# Proteome of normal adrenal gland tissue from children (1 to 538 of 7543)

Normal adrenal tissue from children was macrodissected and its proteins were profiled by label-free mass spectrometry. The adrenal gland has a steroid-producing cortex, a catecholamine-producing medulla, a fibrous capsule and a rich blood supply, so a whole-tissue sample mixes all of these.

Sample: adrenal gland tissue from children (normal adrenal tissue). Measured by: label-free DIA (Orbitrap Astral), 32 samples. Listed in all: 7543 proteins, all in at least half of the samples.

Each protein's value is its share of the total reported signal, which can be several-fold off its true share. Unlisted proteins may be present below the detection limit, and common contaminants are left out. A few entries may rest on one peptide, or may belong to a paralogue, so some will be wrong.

1. H4C1: 4.2%
2. COL1A2: 3.1%
3. ACTB: 1.6%
4. COL1A1: 1.4%
5. VIM: 1.3%
6. EPHX1: 0.84%
7. ANXA5: 0.81%
8. COL6A3: 0.7%
9. ALB: 0.7%
10. ACTG2: 0.66%
11. HBD: 0.64%
12. HBB: 0.62%
13. TPM2: 0.62%
14. TUBA1A: 0.61%
15. TUBB4A: 0.59%
16. COL6A2: 0.58%
17. GAPDH: 0.56%
18. H2AC20/H2AC18: 0.52%
19. ATP5F1B: 0.49%
20. ATP5F1A: 0.49%
21. COL6A1: 0.45%
22. HBA1: 0.44%
23. HSP90AB1: 0.44%
24. HNRNPA2B1: 0.43%
25. LUM: 0.35%
26. H1-4: 0.35%
27. TUBB: 0.35%
28. YWHAE: 0.35%
29. MYL6: 0.33%
30. PKM: 0.32%
31. HSPA9: 0.32%
32. TPM1: 0.32%
33. LMNA: 0.31%
34. AKR1B1: 0.3%
35. ENO1: 0.3%
36. FN1: 0.29%
37. FBN1: 0.26%
38. HSPB1: 0.26%
39. PRDX3: 0.26%
40. CYP11B1: 0.26%, found in 30 of 32
41. APOA1: 0.26%
42. HSPE1: 0.25%
43. PRDX1: 0.25%
44. HNRNPK: 0.25%
45. FGB: 0.24%
46. H2BC15: 0.24%
47. HSPA8: 0.24%
48. ANXA6: 0.24%
49. HSD3B2: 0.24%, found in 27 of 32
50. CYP11A1: 0.23%, found in 31 of 32
51. EZR: 0.23%
52. FLNA: 0.22%
53. H3-7: 0.22%
54. HSPA5: 0.21%
55. HNRNPA1: 0.21%
56. RTN4: 0.21%
57. PRDX6: 0.21%
58. PHB1: 0.21%
59. CYP21A2: 0.2%
60. MDH2: 0.19%
61. ALDOA: 0.19%
62. HSPD1: 0.19%
63. SERPINC1: 0.19%
64. COL4A2: 0.19%
65. HBG1: 0.19%
66. HSPG2: 0.18%
67. A2M: 0.18%
68. TF: 0.18%
69. ALDH1A1: 0.18%
70. ANXA2: 0.18%
71. LDHA: 0.18%
72. CYB5R3: 0.18%
73. TAGLN: 0.18%
74. ACTN4: 0.17%
75. FDXR: 0.17%
76. DLST: 0.17%
77. HSP90B1: 0.17%
78. PDIA3: 0.17%
79. DCN: 0.17%
80. AOC3: 0.17%
81. TAGLN2: 0.17%
82. SLC25A3: 0.17%
83. FGG: 0.16%
84. PFN1: 0.16%
85. SLC4A1: 0.16%
86. PGK1: 0.16%
87. COL14A1: 0.16%
88. CTSD: 0.16%
89. MYH10: 0.16%
90. TPI1: 0.15%
91. TUBA4A: 0.15%
92. CS: 0.15%
93. IGHG1: 0.15%
94. TGFBI: 0.15%
95. UBC: 0.15%
96. MDH1: 0.15%
97. RAB14: 0.15%
98. C3: 0.14%
99. MYH9: 0.14%
100. HSP90AB4P: 0.14%
101. CYB5B: 0.13%
102. FGA: 0.13%
103. ATP5PO: 0.13%
104. COL12A1: 0.13%
105. PHB2: 0.13%
106. ETFB: 0.13%
107. ARF3/ARF1: 0.13%
108. VCP: 0.13%
109. RACK1: 0.12%
110. PDIA6: 0.12%
111. YWHAZ: 0.12%
112. ATP5MG: 0.12%
113. HADHB: 0.12%
114. TGM2: 0.12%
115. CLU: 0.12%
116. PPIB: 0.12%
117. RPS28: 0.12%
118. PLEC: 0.12%
119. TUFM: 0.12%
120. CSRP1: 0.11%
121. YWHAG: 0.11%
122. H2AZ1/H2AZ2: 0.11%
123. PRDX2: 0.11%
124. CA1: 0.11%
125. LONP1: 0.11%
126. CLTC: 0.11%
127. CFL1: 0.11%
128. ACTN1: 0.11%
129. SERPINH1: 0.11%
130. RPS14: 0.11%
131. FBLN5: 0.11%
132. HP: 0.11%
133. GPI: 0.11%
134. UBA1: 0.11%
135. SERPING1: 0.11%
136. DDX39B: 0.11%
137. POSTN: 0.11%
138. HSPA1A/HSPA1B: 0.11%
139. SRSF3: 0.11%
140. APRT: 0.11%
141. ARL6IP5: 0.1%
142. MVP: 0.1%
143. ACO2: 0.1%
144. MYL12B/MYL12A: 0.1%
145. BLVRB: 0.1%
146. HSD17B4: 0.1%
147. EMILIN1: 0.1%
148. IDH1: 0.099%
149. DPYSL2: 0.099%
150. TMEM109: 0.098%
151. DDOST: 0.098%
152. LDHB: 0.098%
153. VCL: 0.098%
154. NID1: 0.098%
155. IGKV3D-11/IGKV3-11: 0.097%
156. TLN1: 0.096%
157. BGN: 0.096%
158. ATP1A1: 0.096%
159. CALD1: 0.096%
160. LASP1: 0.095%
161. ACTR2: 0.094%
162. SERPINA1: 0.094%
163. LAMC1: 0.094%
164. P4HB: 0.093%
165. EEF2: 0.093%
166. IGKC: 0.093%
167. EEF1G: 0.092%
168. HNRNPD: 0.092%
169. RAB7A: 0.092%
170. PEBP1: 0.092%
171. ARF4: 0.091%
172. PRDX5: 0.091%
173. PPIA: 0.091%
174. TKT: 0.091%
175. LCP1: 0.091%
176. HLA-A: 0.089%
177. RPL13: 0.089%
178. ACADM: 0.089%
179. RPS3: 0.088%
180. SPTAN1: 0.087%
181. HNRNPDL: 0.086%
182. ATP5MF: 0.086%
183. NID2: 0.085%
184. RPL18: 0.084%
185. RPL22: 0.084%
186. RAB1B: 0.083%
187. HADHA: 0.083%
188. AHNAK: 0.083%
189. SNRPB: 0.082%
190. MSN: 0.081%
191. EEF1A1: 0.081%
192. PARK7: 0.081%
193. HSP90AA1: 0.08%
194. CARHSP1: 0.08%
195. CBR1: 0.08%
196. PRELP: 0.08%
197. MYADM: 0.08%
198. RPS6: 0.079%
199. PAFAH1B2: 0.079%
200. ALDH2: 0.079%
201. CYP17A1: 0.078%
202. SNRPD2: 0.078%
203. GANAB: 0.078%
204. RPL23A: 0.078%
205. C4A: 0.078%
206. RNH1: 0.077%
207. HSPB6: 0.077%
208. GOT2: 0.077%
209. GNAI2: 0.077%
210. STIP1: 0.077%
211. ARPC4: 0.076%
212. SPTBN1: 0.076%
213. HNRNPC: 0.076%
214. COX4I1: 0.075%
215. CAT: 0.074%
216. IGKV3-15: 0.074%
217. RBP1: 0.074%
218. DSTN: 0.073%
219. GSTO1: 0.073%
220. LMNB2: 0.072%
221. LTBP4: 0.072%
222. MGST2: 0.071%, found in 31 of 32
223. RPLP2: 0.071%
224. HNRNPU: 0.071%
225. GDI2: 0.071%
226. CANX: 0.07%
227. PGLS: 0.07%
228. SGSH: 0.07%
229. GSTK1: 0.069%
230. GBE1: 0.069%
231. RPS9: 0.069%
232. COX5B: 0.069%
233. PSME2: 0.069%
234. GNA13: 0.069%
235. XRCC6: 0.069%
236. VTN: 0.068%
237. LAMB2: 0.068%
238. CCT3: 0.068%
239. UQCRFS1: 0.068%
240. APOA4: 0.068%
241. RPS13: 0.068%
242. MEP1A: 0.068%, found in 24 of 32
243. SEPTIN2: 0.067%
244. RPN1: 0.067%
245. RPS18: 0.067%
246. RPL4: 0.067%
247. OGN: 0.066%
248. HNRNPM: 0.066%
249. DECR1: 0.066%
250. CKB: 0.066%
251. ILF2: 0.066%
252. RBMX: 0.065%
253. ALDH3A2: 0.065%
254. PGRMC1: 0.065%
255. GSTA1: 0.064%
256. SULT2A1: 0.064%
257. RPL6: 0.064%
258. YWHAB: 0.064%
259. GGT5: 0.064%
260. MYL9: 0.063%
261. MLEC: 0.063%
262. ARHGDIA: 0.063%
263. ALDH9A1: 0.063%
264. RDX: 0.062%
265. SYPL1: 0.062%
266. RPSA: 0.061%
267. TST: 0.061%
268. RAP1B: 0.061%
269. LAMB1: 0.061%
270. AP2S1: 0.061%
271. NME1: 0.061%
272. CCT2: 0.06%
273. CKAP4: 0.06%
274. AK3: 0.06%
275. APEX1: 0.06%
276. CP: 0.059%
277. ACAT1: 0.059%
278. EBP: 0.059%
279. GALM: 0.059%
280. WDR1: 0.059%
281. LMAN1: 0.059%
282. ATP5F1C: 0.059%
283. FH: 0.059%
284. IGKV3-20: 0.059%
285. TALDO1: 0.059%
286. ITIH2: 0.059%
287. RPL12: 0.058%
288. GDI1: 0.058%
289. GLUD1: 0.058%
290. TPM4: 0.057%
291. CAPZA1: 0.057%
292. ST13: 0.057%
293. ACADVL: 0.057%
294. AKR1A1: 0.057%
295. RPS25: 0.057%
296. EIF4A1: 0.057%
297. GLO1: 0.056%
298. PSME1: 0.056%
299. NCL: 0.056%
300. COPA: 0.056%
301. PCBP2: 0.056%
302. MT-CO2: 0.055%
303. PCBP1: 0.055%
304. HNRNPA3: 0.054%
305. APCS: 0.054%
306. GNB2: 0.054%
307. ELAVL1: 0.054%
308. ANXA1: 0.054%
309. EEF1A2: 0.054%
310. LGALS3BP: 0.054%
311. DNAH8: 0.054%, found in 31 of 32
312. CCT7: 0.054%
313. TNXB: 0.054%
314. PSMA7: 0.053%
315. SORBS2: 0.053%
316. HIBADH: 0.053%
317. TUBB4B: 0.053%
318. RAB2A: 0.053%
319. VCAN: 0.053%
320. AK2: 0.052%
321. SEC22B: 0.052%
322. PSMB1: 0.052%
323. SRSF7: 0.052%
324. CUTA: 0.052%
325. NONO: 0.052%
326. ATP1B1: 0.052%
327. S100A10: 0.052%
328. UQCRB: 0.051%
329. H3C1/H3-3A/H3C15: 0.051%
330. SAMHD1: 0.051%
331. PFKM: 0.051%
332. PGAM1: 0.05%
333. EHD2: 0.05%
334. OTUB1: 0.05%
335. IGHM: 0.05%
336. GSTP1: 0.05%
337. FASN: 0.05%
338. CCT4: 0.05%
339. H1-5: 0.05%
340. ACAA2: 0.049%
341. PA2G4: 0.049%
342. PYGB: 0.049%
343. SERPINB6: 0.049%
344. PLP2: 0.049%
345. OLFML1: 0.049%
346. LAMA5: 0.049%
347. DDX17: 0.049%
348. KRT18: 0.049%
349. CAPNS1: 0.049%
350. VPS26A: 0.048%
351. PCCB: 0.048%
352. ARPC3: 0.048%
353. PSMA1: 0.048%
354. PGM5: 0.048%
355. FKBP1A: 0.048%
356. DEK: 0.048%
357. IGHA1: 0.048%
358. SLC25A5: 0.048%
359. CNPY2: 0.047%
360. C2orf80: 0.047%
361. KHDRBS1: 0.047%
362. THBS1: 0.047%
363. SELENBP1: 0.047%
364. IVD: 0.047%
365. RAB5C: 0.047%
366. COPB1: 0.046%
367. CALR: 0.046%
368. FKBP2: 0.046%
369. BCAM: 0.046%
370. MYH11: 0.046%
371. FLNB: 0.046%
372. DAD1: 0.046%
373. NME3: 0.046%
374. SOD2: 0.046%
375. SNRPD3: 0.046%
376. ECH1: 0.046%
377. LRRC47: 0.046%
378. ADH1B: 0.045%
379. CAP1: 0.045%
380. TRIM28: 0.045%
381. TXNDC5: 0.045%
382. FSCN1: 0.045%
383. IQGAP1: 0.045%
384. SEPTIN7: 0.045%
385. PRKCSH: 0.045%
386. RPS19: 0.045%
387. SCARB2: 0.045%
388. ESD: 0.044%
389. SLC25A6: 0.044%
390. LRPPRC: 0.044%
391. NDUFV2: 0.044%
392. TRAP1: 0.044%
393. NDUFS1: 0.044%
394. DPP7: 0.044%
395. IARS1: 0.044%
396. TMEM43: 0.044%
397. PPP2R3C: 0.044%, found in 29 of 32
398. IMMT: 0.043%
399. DPT: 0.043%
400. ANP32B: 0.043%
401. RGN: 0.043%
402. LSM3: 0.043%
403. ERP44: 0.043%
404. H1-0: 0.043%
405. EIF4H: 0.043%
406. NAGK: 0.043%
407. RPL34: 0.043%
408. CTTN: 0.042%
409. DES: 0.042%
410. SERPINA3: 0.042%
411. ANXA4: 0.042%
412. HLA-DQB1: 0.042%, found in 29 of 32
413. RPLP0: 0.042%
414. APOB: 0.042%
415. RPL14: 0.042%
416. PAFAH1B3: 0.042%
417. XRCC5: 0.042%
418. TNS1: 0.042%
419. LAP3: 0.042%
420. C1QBP: 0.042%
421. RPL35A: 0.041%
422. ILF3: 0.041%
423. DDX1: 0.041%
424. MAT2B: 0.041%
425. ABHD14B: 0.041%
426. AUH: 0.041%
427. SF3B3: 0.041%
428. COX6C: 0.041%
429. USP5: 0.041%
430. SLC25A24: 0.04%
431. KHSRP: 0.04%
432. CTSC: 0.04%
433. TPM3: 0.039%
434. UQCRC1: 0.039%
435. RPS16: 0.039%
436. NDUFS3: 0.039%
437. LANCL1: 0.039%
438. YWHAH: 0.039%
439. CRIP2: 0.039%
440. RNPEP: 0.039%
441. MGST3: 0.039%
442. HNRNPR: 0.039%
443. HNRNPL: 0.039%
444. PGM1: 0.039%
445. LMAN2: 0.039%
446. CAND1: 0.039%
447. GSTT1: 0.039%
448. HSD17B10: 0.039%
449. PRKACA: 0.038%
450. CRYZ: 0.038%
451. C1S: 0.038%
452. DHX9: 0.038%
453. ERGIC1: 0.038%
454. SFXN3: 0.038%
455. PDHA1: 0.038%
456. CA2: 0.038%
457. COX7A2: 0.038%
458. PDIA4: 0.038%
459. HACD3: 0.038%
460. NPEPPS: 0.037%
461. PLS3: 0.037%
462. AP2A1: 0.037%
463. TKTL2: 0.037%, found in 27 of 32
464. G6PD: 0.037%
465. POR: 0.037%
466. LGALS1: 0.037%
467. SEC11A: 0.037%
468. ORM1: 0.037%
469. KCTD12: 0.037%
470. TBCA: 0.037%
471. CROCC: 0.036%
472. APMAP: 0.036%
473. TTR: 0.036%
474. LHPP: 0.036%
475. BANF1: 0.036%
476. FERMT2: 0.036%
477. PLD3: 0.036%
478. TUBB6: 0.036%
479. CNN3: 0.036%
480. SLC25A11: 0.036%
481. GNS: 0.036%
482. CDH13: 0.036%
483. REEP5: 0.036%
484. APOE: 0.036%
485. GLRX: 0.036%
486. LIMS1: 0.036%
487. SNRPGP15: 0.036%
488. ORM2: 0.035%
489. PGM2: 0.035%
490. GLOD4: 0.035%
491. CCT8: 0.035%
492. ACSM1: 0.035%, found in 30 of 32
493. SNX1: 0.035%
494. RAB11B: 0.035%
495. ACTR3: 0.035%
496. CNN1: 0.035%, found in 31 of 32
497. PRKDC: 0.035%
498. ACADS: 0.035%
499. RUVBL2: 0.034%
500. TXNRD1: 0.034%
501. CFB: 0.034%
502. ATP2A2: 0.034%
503. SERPINB9: 0.034%
504. GPX3: 0.034%
505. SEPTIN11: 0.034%
506. STOM: 0.034%
507. PPP3CB: 0.034%
508. MAP4: 0.034%
509. HBG2: 0.034%
510. RPS4X: 0.034%
511. C4BPA: 0.034%
512. AHCY: 0.034%
513. STT3B: 0.034%
514. ALDH7A1: 0.034%
515. DCXR: 0.033%
516. APOD: 0.033%
517. EIF4A3: 0.033%
518. FTL: 0.033%
519. NDUFA13: 0.033%
520. EIF5A: 0.033%
521. ATP5F1D: 0.033%
522. COL21A1: 0.033%
523. PSMC1: 0.033%
524. MAT2A: 0.033%
525. MACROH2A1: 0.033%
526. FDPS: 0.033%
527. HK1: 0.033%
528. PLG: 0.033%
529. EEF1D: 0.033%
530. PSMA5: 0.033%
531. KRT8: 0.033%
532. SUB1: 0.033%
533. TMPO: 0.033%
534. ASPH: 0.033%
535. VAPB: 0.033%
536. DDRGK1: 0.032%
537. IDH3A: 0.032%
538. HADH: 0.032%

Structural and extracellular-matrix proteins such as type I and VI collagens, vimentin and smooth-muscle actin rank near the top, alongside blood proteins (haemoglobins, albumin, fibrinogen) carried in with the tissue. Because these outrank the cortex's own markers, the sample is far from pure cortex. The cortical steroidogenic enzymes CYP11A1, CYP11B1 and HSD3B2 are also among the more abundant proteins. Values are shares of the total protein signal, not absolute amounts.